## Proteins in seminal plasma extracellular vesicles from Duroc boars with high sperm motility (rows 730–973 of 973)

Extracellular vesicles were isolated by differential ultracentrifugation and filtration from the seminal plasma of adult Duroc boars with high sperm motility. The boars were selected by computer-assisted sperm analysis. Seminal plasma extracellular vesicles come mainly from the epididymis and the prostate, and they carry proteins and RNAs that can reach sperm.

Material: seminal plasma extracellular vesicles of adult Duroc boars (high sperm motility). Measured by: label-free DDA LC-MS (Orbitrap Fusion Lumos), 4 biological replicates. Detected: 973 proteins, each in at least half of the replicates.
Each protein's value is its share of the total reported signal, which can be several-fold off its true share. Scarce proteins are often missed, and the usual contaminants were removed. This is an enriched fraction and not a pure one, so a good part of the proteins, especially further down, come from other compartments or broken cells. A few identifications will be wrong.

730. Calcineurin like EF-hand protein 1 (CHP1) [F1SSV2] [11 ppm]
731. Prostamide/prostaglandin F synthase (PRXL2B) [A9CQL8] [11 ppm]
732. Sorting nexin (SNX5) [F1SBI1] [11 ppm]
733. Phospholipid-transporting ATPase (ATP11A) [M3UYZ6] [11 ppm]
734. Beta-catenin (CTNNB1) [Q8WNW4] [11 ppm]
735. Lipolysis stimulated lipoprotein receptor (LSR) [F1RM78] [11 ppm]
736. Anoctamin (ANO6) [A0A287A905] [11 ppm]
737. Uncharacterized protein (UBE2V2) [I3L6T2] [11 ppm]
738. Calumenin (CALU) [F1SMN1] [11 ppm]
739. ATP-dependent (S)-NAD(P)H-hydrate dehydratase (CARKD) [I3LS60] [10 ppm]
740. Carboxylic ester hydrolase (CES5A) [A0A286ZX86] [10 ppm]
741. Purine nucleoside phosphorylase (PNP) [A0A287AM78] [10 ppm]
742. LIM and senescent cell antigen-like-containing domain protein (LIMS1) [F1SU28] [9.9 ppm]
743. Cystatin (CST6) [F1RU34] [9.9 ppm]
744. Anion exchange protein (SLC4A8) [A0A286ZNG5] [9.8 ppm]
745. Multiple EGF like domains 8 (MEGF8) [F1RGK2] [9.7 ppm]
746. Kalirin (A0A287A895) [9.7 ppm]
747. Dipeptidyl peptidase 7 (DPP7) [A0A286ZJD8] [9.7 ppm]
748. Uncharacterized protein (ARPIN) [A0A287B5T1] [9.7 ppm]
749. Charged multivesicular body protein 4C (CHMP4C) [A0A286ZTW3] [9.6 ppm]
750. NSFL1 cofactor (NSFL1C) [F1S880] [9.5 ppm]
751. Ring finger and FYVE like domain containing E3 ubiquitin protein ligase (RFFL) [A0A287B8W0] [9.5 ppm]
752. Abhydrolase domain containing 14B (ABHD14B) [A0A287A5T1] [9.4 ppm]
753. Osteoclast-stimulating factor 1 (OSTF1) [Q8MJ49] [9.4 ppm]
754. Zinc finger CCCH-type containing, antiviral 1 (ZC3HAV1) [A0A288CG04] [9.4 ppm]
755. Uncharacterized protein (KRT8) [A0A287A784] [9.4 ppm]
756. Carboxypeptidase (SCPEP1) [A0A286ZPM8] [9.3 ppm]
757. Uroporphyrinogen decarboxylase (UROD) [F1S365] [9.3 ppm]
758. 3-hydroxyanthranilate 3,4-dioxygenase (HAAO) [A0A286ZLU2] [9.2 ppm]
759. Cyclin and CBS domain divalent metal cation transport mediator 3 (CNNM3) [F1STC7] [9.2 ppm]
760. GLIPR1 like 2 (GLIPR1L2) [I3LC58] [9.1 ppm]
761. Uncharacterized protein (YKT6) [F1SSG1] [9 ppm]
762. Tryptophanyl-tRNA synthetase (WARS) [F1SAP4] [8.9 ppm]
763. X-prolyl aminopeptidase (Aminopeptidase P) 1, soluble (XPNPEP1) [K9IVF7] [8.8 ppm]
764. Peroxiredoxin 4 (PRDX4) [F1SQ01] [8.7 ppm]
765. Fatty acid translocase/CD36 (CD36) [Q3HUX1] [8.7 ppm]
766. Uncharacterized protein (TXNDC8) [F1SND1] [8.7 ppm]
767. Uncharacterized protein (GGCT) [F1SII1] [8.6 ppm]
768. LRRC37A/B like protein 1 C-terminal domain-containing protein (I3LL86) [8.6 ppm]
769. N-acetylneuraminic acid synthase (NANS) [D0G780] [8.5 ppm]
770. RAB18, member RAS oncogene family (RAB18) [I3LC07] [8.4 ppm]
771. Hemoglobin subunit beta (HBB) [F1RII7] [8.4 ppm]
772. Maturin, neural progenitor differentiation regulator homolog (MTURN) [A0A286ZWP7] [8.3 ppm]
773. 3-hydroxy-3-methylglutaryl coenzyme A synthase (HMGCS1) [F1SMG8] [8.2 ppm]
774. Chromosome 11 C13orf46 homolog (C13orf46) [F1RN31] [8.2 ppm]
775. Plexin B2 (PLXNB2) [A0A287BLW6] [8.2 ppm]
776. Casein kinase 1 gamma 2 (CSNK1G2) [F1SDH5] [8.1 ppm]
777. Glia maturation factor beta (GMFB) [I3L5V7] [8.1 ppm]
778. RAB6A, member RAS oncogene family (RAB6A) [A0A287AMK7] [8.1 ppm]
779. Inositol-3-phosphate synthase 1 (ISYNA1) [A0A287AXJ7] [8 ppm]
780. Fatty acid synthase (FASN) [A5YV76] [8 ppm]
781. Tyrosine-protein kinase (YES1) [A0A287BQX1] [8 ppm]
782. Sodium/potassium-transporting ATPase subunit alpha (ATP4A) [F1RM59] [8 ppm]
783. Calpain-1 catalytic subunit (CAPN1) [P35750] [8 ppm]
784. Arp2/3 complex 34 kDa subunit (B5APU7) [7.8 ppm]
785. AP complex subunit beta (AP1B1) [F1RFI2] [7.7 ppm]
786. SH2 domain containing 4A (LOC100737676) [A0A287B245] [7.7 ppm]
787. Trans-1,2-dihydrobenzene-1,2-diol dehydrogenase (DHDH) [Q9TV69] [7.6 ppm]
788. Paralemmin-1 (PALM) [A0A286ZKH7] [7.4 ppm]
789. Acylphosphatase (ACYP1) [J9JIK5] [7.4 ppm]
790. CTD small phosphatase 1 (CTDSP1) [A0A287AGC6] [7.4 ppm]
791. Adenosine kinase (ADK) [A0A287AXX0] [7.2 ppm]
792. Methyltransferase like 26 (METTL26) [A0A287AH69] [7.2 ppm]
793. Protein tyrosine kinase 7 (inactive) (PTK7) [F1RRN0] [7.2 ppm]
794. V-type proton ATPase subunit C (ATP6V1C1) [F1S0R4] [7.1 ppm]
795. Cyclin Y (CCNY) [F1RUR3] [7.1 ppm]
796. Unconventional myosin-VI (MYO6) [Q29122] [7.1 ppm]
797. Ubiquitin domain containing 2 (UBTD2) [I3LIF4] [7 ppm]
798. Prokineticin receptor 1 (PROKR1) [A0A287B5V5] [7 ppm]
799. Tumor protein D52 (TPD52) [A0A287AG25] [7 ppm]
800. Calpain small subunit 1 (CAPNS1) [P04574] [7 ppm]
801. Microtubule interacting and trafficking domain containing 1 (MITD1) [F1STE3] [7 ppm]
802. Protein lifeguard 2 (I3LSU6) [6.9 ppm]
803. ADAM metallopeptidase domain 30 (ADAM30) [F1SB05] [6.8 ppm]
804. Glucosylceramidase (GBA) [F1RGS2] [6.7 ppm]
805. Uncharacterized protein (UBE2V1) [A0A287BSL7] [6.7 ppm]
806. Uncharacterized protein (ELOB) [F1SUG4] [6.7 ppm]
807. ETHE1, persulfide dioxygenase (ETHE1) [F1RMV5] [6.7 ppm]
808. Uncharacterized protein (PTCHD3) [I3LN22] [6.6 ppm]
809. Non-specific serine/threonine protein kinase (PAK4) [I3LSG7] [6.6 ppm]
810. Afadin, adherens junction formation factor (AFDN) [A0A286ZM64] [6.5 ppm]
811. Ubiquitin specific peptidase 14 (USP14) [I3LIN5] [6.5 ppm]
812. Aspartyl aminopeptidase (DNPEP) [A0A287ALM0] [6.5 ppm]
813. N-ribosyldihydronicotinamide:quinone reductase 2 (NQO2) [I3LLY4] [6.5 ppm]
814. Hexosyltransferase (B3GNT7) [A0A287BKI9] [6.4 ppm]
815. cAMP-dependent protein kinase catalytic subunit alpha (PRKACA) [F1SD45] [6.4 ppm]
816. EFR3 homolog A (EFR3A) [A0A287AYC0] [6.4 ppm]
817. RALBP1 associated Eps domain containing 2 (REPS2) [K7GP76] [6.4 ppm]
818. Chaperonin containing TCP1 subunit 2 (CCT2) [D0G0C8] [6.4 ppm]
819. Nicotinate phosphoribosyltransferase (NAPRT1) [M3TYR7] [6.3 ppm]
820. Phospholipid-transporting ATPase (ATP8B3) [F1SDH8] [6.3 ppm]
821. Interleukin 1 receptor type 1 (IL1R1) [F1STG7] [6.2 ppm]
822. Syntaxin 2 (STX2) [A0A287BKT9] [6.2 ppm]
823. RAB6B, member RAS oncogene family (RAB6B) [A0A287BL65] [6.2 ppm]
824. Serine/threonine-protein phosphatase (PPP1CC) [F1RNL4] [6.1 ppm]
825. Ras-related protein Rab-14 (RAB14) [A0A287AN37] [6.1 ppm]
826. Uncharacterized protein (CCT6A) [I3L9J4] [6.1 ppm]
827. Synaptosome associated protein 29 (SNAP29) [F1RKY1] [6 ppm]
828. Thioredoxin reductase 1, cytoplasmic (TXNRD1) [F1SG38] [6 ppm]
829. Angiomotin (AMOT) [F1RWT7] [6 ppm]
830. Serine/threonine kinase 25 (STK25) [F1SIN8] [5.8 ppm]
831. Sorting nexin 1 (SNX1) [I3LJ78] [5.8 ppm]
832. Proteasome subunit alpha type (PSMA1) [F2Z5L7] [5.8 ppm]
833. Ubiquitin carboxyl-terminal hydrolase (USP5) [F1SLU6] [5.7 ppm]
834. Cytosolic Fe-S cluster assembly factor NUBP2 (NUBP2) [A0A287AJA9] [5.7 ppm]
835. Insulin-like growth factor-binding protein 5 (IGFBP5) [E2I6L6] [5.7 ppm]
836. Uncharacterized protein (BOLA1) [F1SDF8] [5.7 ppm]
837. Uncharacterized protein (TCP1) [F1SB63] [5.6 ppm]
838. Sorting nexin 2 (SNX2) [A0A286ZUZ1] [5.6 ppm]
839. Kynurenine aminotransferase 3 (KYAT3) [A0A287AZB0] [5.6 ppm]
840. AP2-associated protein kinase 1 (AAK1) [F1SPM8] [5.5 ppm]
841. Uncharacterized protein (KRIT1) [A0A286ZJV8] [5.5 ppm]
842. DOP1 leucine zipper like protein B (DOP1B) [F1SGX3] [5.5 ppm]
843. Uncharacterized protein (VAMP2) [A0A286ZY50] [5.4 ppm]
844. Phospholipid-transporting ATPase (ATP9A) [A5GFS1] [5.4 ppm]
845. Shootin 1 (SHTN1) [F1S4S1] [5.4 ppm]
846. CDC37 cell division cycle 37 protein (CDC37) [Q684M6] [5.3 ppm]
847. Threonyl-tRNA synthetase (TARS) [F1SP18] [5.3 ppm]
848. Phosphatidylinositol transfer protein alpha (PITPNA) [I3LRS8] [5.2 ppm]
849. Echinoderm microtubule associated protein like 2 (EML2) [A0A286ZNW1] [5.1 ppm]
850. RAB2A, member RAS oncogene family (RAB2A) [F1RT87] [5.1 ppm]
851. Vasodilator stimulated phosphoprotein (VASP) [A0A287ASX4] [5.1 ppm]
852. E3 ubiquitin-protein ligase (WWP1) [F1RXD3] [4.9 ppm]
853. UDP-N-acetylglucosamine pyrophosphorylase 1 like 1 (UAP1L1) [A0A287AAG0] [4.9 ppm]
854. Prostaglandin-H2 D-isomerase (PTGDS) [A0A287APX1] [4.9 ppm]
855. Talin 1 (TLN1) [A0A287AC34] [4.7 ppm]
856. Uncharacterized protein (A0A287ADT7) [4.7 ppm]
857. Histone H2A (HIST1H2AC) [A0A287B959] [4.7 ppm]
858. Lectin, galactoside-binding, soluble, 3 binding protein (LGALS3BP) [M3V7X9] [4.5 ppm]
859. Uncharacterized protein (ADIRF) [A0A287ACN2] [4.4 ppm]
860. Elongation factor 1-gamma (EEF1G) [Q29387] [4.4 ppm]
861. Serine/threonine-protein phosphatase (PPP1CA) [A0A286ZL42] [4.4 ppm]
862. Uncharacterized protein (RAB1B) [A0A286ZJ53] [4.4 ppm]
863. Mannose-6-phosphate isomerase (MPI) [A0A287BL80] [4.3 ppm]
864. Integrin beta (ITGB1) [K7GNY7] [4.3 ppm]
865. Ig-like domain-containing protein (F1STC2) [4.2 ppm]
866. Thiamine pyrophosphokinase (TPK1) [F1SAD1] [4.2 ppm]
867. Golgi associated, gamma adaptin ear containing, ARF binding protein 1 (GGA1) [A0A287AJM0] [4.1 ppm]
868. Lymphocyte antigen-6 G5B splicing isoform 219 (Ly6g5b) [N0E484] [4 ppm]
869. Uncharacterized protein (LOC780435) [A0A287AZ99] [4 ppm]
870. Uncharacterized protein (A0A287ABS9) [4 ppm]
871. Adaptor related protein complex 1 subunit mu 2 (AP1M2) [I3LE99] [3.9 ppm]
872. Cytosolic iron-sulfur assembly component 2A (CIAO2A) [A0A287BQ89] [3.9 ppm]
873. Cysteine and histidine-rich domain-containing protein 1 (CHORDC1) [A0A287AFZ8] [3.8 ppm]
874. Exocyst complex component 8 (EXOC8) [A0A287AA07] [3.8 ppm]
875. Histone H2B (A0A287A7G8) [3.8 ppm]
876. UBC core domain-containing protein (A0A287ARG2) [3.7 ppm]
877. Ubiquitin carboxyl-terminal hydrolase (UCHL3) [F1RHF0] [3.7 ppm]
878. Tripeptidyl peptidase 1 (TPP1) [A0A287AM42] [3.6 ppm]
879. T-complex protein 1 subunit gamma (CCT3) [A0A287AMZ2] [3.5 ppm]
880. Actin-related protein 2/3 complex subunit (ARPC1B) [B5APU6] [3.5 ppm]
881. SERPINE1 mRNA binding protein 1 (SERBP1) [F1S827] [3.5 ppm]
882. Uncharacterized protein (PFDN6) [F1RZT2] [3.5 ppm]
883. Kinesin-like protein (KIF5B) [F1RWC5] [3.4 ppm]
884. Actin-related protein 3-like protein (B5APU4) [3.2 ppm]
885. DLG associated protein 4 (DLGAP4) [F1S482] [3.2 ppm]
886. Ubiquitin domain containing 1 (UBTD1) [A0A287AHL7] [3.1 ppm]
887. Chromosome 1 open reading frame 198 (C1orf198) [A0A287A947] [3 ppm]
888. Glutathione S-transferase (GSTM3) [F1S605] [3 ppm]
889. Cation-transporting ATPase (ATP13A3) [F1SFG4] [3 ppm]
890. Uncharacterized protein (CSNK2A1) [F2Z5I5] [2.8 ppm]
891. Phosphopantothenoylcysteine synthetase (PPCS) [F1SF93] [2.8 ppm]
892. COP9 signalosome subunit 3 (COPS3) [F1SB16] [2.8 ppm]
893. Uncharacterized protein (SLC13A2) [F1RNC8] [2.8 ppm]
894. Tyrosine-protein kinase receptor (ROS1) [I3LEW1] [2.8 ppm]
895. Uncharacterized protein (DDT) [A0A287A278] [2.7 ppm]
896. Solute carrier family 5 member 6 (SLC5A6) [F1SED7] [2.7 ppm]
897. S-methyl-5'-thioadenosine phosphorylase (MTAP) [F1SNK3] [2.6 ppm]
898. CD99 molecule (Xg blood group) (CD99) [A0A287AEV6] [2.6 ppm]
899. BUD31 homolog (BUD31) [K7N7E9] [2.5 ppm]
900. Carnosine dipeptidase 1 (CNDP1) [F1SNL8] [2.4 ppm]
901. P2X purinoceptor (P2RX2) [F1RI70] [2.4 ppm]
902. Basic leucine zipper and W2 domain-containing protein 1 (BZW1) [F1SI55] [2.4 ppm]
903. Carboxylic ester hydrolase (ACHE) [I3LU85] [2.3 ppm]
904. Coiled-coil and C2 domain containing 1A (CC2D1A) [A0A287AAX8] [2.3 ppm]
905. Fumarylacetoacetase-like C-terminal domain-containing protein (LOC100522130) [A0A287AAP0] [2.3 ppm]
906. Platelet activating factor acetylhydrolase 1b catalytic subunit 3 (PAFAH1B3) [A0A286ZVJ9] [2.2 ppm]
907. Glutathione S-transferase zeta 1 (GSTZ1) [K7GQV5] [2.2 ppm]
908. Tubulin alpha chain (LOC100510930) [I3LDR2] [2.1 ppm]
909. Carbamoyl-phosphate synthase 1 (CPS1) [F1SSS0] [2.1 ppm]
910. Serine incorporator 3 (SERINC3) [K9IWC1] [2 ppm]
911. Retinol dehydrogenase 14 (RDH14) [F1SCT9] [2 ppm]
912. Dynein light chain (Q8WNY6) [2 ppm]
913. Cubilin (CUBN) [F1RWC3] [2 ppm]
914. Exocyst complex component 7 (EXOC7) [A0A287A9P7] [1.9 ppm]
915. Leucine rich repeat containing 26 (LRRC26) [A0A287BIH0] [1.9 ppm]
916. Fibrinogen C domain containing 1 (FIBCD1) [F1S0X3] [1.9 ppm]
917. Sorting nexin 3 (SNX3) [F1RT25] [1.9 ppm]
918. Rap1 GTPase-GDP dissociation stimulator 1 (RAP1GDS1) [I3LQI9] [1.8 ppm]
919. Cystathionine gamma-lyase (CTH) [Q19QT7] [1.8 ppm]
920. CCM2 scaffold protein (CCM2) [F1ST61] [1.7 ppm]
921. RAB22A, member RAS oncogene family (RAB22A) [A5GHL0] [1.7 ppm]
922. Heat shock protein family A (Hsp70) member 4 (HSPA4) [A0A287B6J6] [1.7 ppm]
923. Peptidyl-prolyl cis-trans isomerase (PIN1) [I3LLH5] [1.6 ppm]
924. Uncharacterized protein (A0A286ZKE2) [1.6 ppm]
925. Protein S100-A11 (S100A11) [P31950] [1.6 ppm]
926. Twinfilin actin binding protein 1 (TWF1) [A0A287AEW7] [1.6 ppm]
927. Uncharacterized protein (FHL1) [K7GSI9] [1.6 ppm]
928. Kinesin light chain 4 (KLC4) [F1RRN1] [1.6 ppm]
929. Cancer susceptibility 4 (CASC4) [F1SN03] [1.6 ppm]
930. Calsyntenin 1 (CLSTN1) [I3LIF2] [1.6 ppm]
931. Dynactin subunit 2 (DCTN2) [A0A5G2QD80] [1.5 ppm]
932. Alpha-L-fucosidase (FUCA1) [F8UWD3] [1.5 ppm]
933. Programmed cell death 5 (PDCD5) [F1RNX2] [1.5 ppm]
934. Uncharacterized protein (A0A287A8R2) [1.5 ppm]
935. Fibrinogen beta chain (FGB) [F1RX37] [1.4 ppm]
936. Serine/threonine-protein phosphatase 2A 56 kDa regulatory subunit (PPP2R5E) [A0A287B3M4] [1.4 ppm]
937. Uncharacterized protein (FAM234A) [F1RGX2] [1.4 ppm]
938. Small ribosomal subunit protein eS21 (RPS21) [P63221] [1.4 ppm]
939. Arginyl aminopeptidase (RNPEP) [A0A287AM26] [1.3 ppm]
940. Phosphatase and actin regulator (PHACTR2) [I3LNV8] [1.3 ppm]
941. L-lactate dehydrogenase (LDHC) [F1SFX0] [1.2 ppm]
942. NudC domain containing 2 (NUDCD2) [A0A287APJ0] [1.1 ppm]
943. Protein disulfide-isomerase (grp-58) [E1CAJ5] [1.1 ppm]
944. Sortilin related receptor 1 (SORL1) [A0A287B443] [1.1 ppm]
945. Sperm acrosome membrane-associated protein 1 (SPACA1) [D5K8A9] [1.1 ppm]
946. ADAM metallopeptidase domain 21 (ADAM21) [F1S4A2] [1.1 ppm]
947. Cytidine deaminase (CDA) [I3LAH9] [1 ppm]
948. Rho GTPase activating protein 39 (ARHGAP39) [F1RSQ1] [1 ppm]
949. Transaldolase (TALDO1) [A0A287BQ72] [1 ppm]
950. UDP-glucose 6-dehydrogenase (UGDH) [I3LIM2] [0.9 ppm]
951. Endoplasmin (HSP90B1) [Q29092] [0.9 ppm]
952. Arylsulfatase A (AS-A) [Q8WNR3] [0.86 ppm]
953. Serine/threonine-protein phosphatase PP1-beta catalytic subunit (PPP1CB) [P61292] [0.86 ppm]
954. Uncharacterized protein (TENM3) [I3LRH6] [0.86 ppm]
955. Penta-EF-hand domain containing 1 (PEF1) [A0A287AG15] [0.84 ppm]
956. Uncharacterized protein (HSP90AB1) [A0A286ZR68] [0.79 ppm]
957. Heterogeneous nuclear ribonucleoprotein A2/B1 (HNRNPA2B1) [A0A286ZI52] [0.78 ppm]
958. Carboxypeptidase D (CPD) [F1RN68] [0.77 ppm]
959. Integrin beta (A9X6R4) [0.75 ppm]
960. Semaphorin 3F (SEMA3F) [F1SPP5] [0.71 ppm]
961. Heat shock protein family A (Hsp70) member 13 (HSPA13) [F1SK58] [0.6 ppm]
962. Uroplakin 3A (UPK3A) [A0A287AEW0] [0.57 ppm]
963. Protein disulfide-isomerase (P4HB) [G9F6X8] [0.57 ppm]
964. Lactoylglutathione lyase (GLO1) [I3LDM7] [0.57 ppm]
965. N(alpha)-acetyltransferase 40, NatD catalytic subunit (NAA40) [F1RPY9] [0.55 ppm]
966. Proteasome subunit alpha type (PSMA2) [I3LAB6] [0.54 ppm]
967. N-acylsphingosine amidohydrolase 1 (ASAH1) [A0A287B5G7] [0.46 ppm]
968. Nitrilase 1 (NIT1) [A0A287A424] [0.39 ppm]
969. acid phosphatase (ACPP) [F1SPF0] [0.35 ppm]
970. Vimentin (VIM) [P02543] [0.32 ppm]
971. LanC like 2 (LANCL2) [A0A287AQ33] [0.31 ppm]
972. Casein kinase 1 gamma 1 (CSNK1G1) [A0A287B6C7] [0.3 ppm]
973. Ras-related protein Rap-2a (RAP2A) [Q06AU2] [0.14 ppm]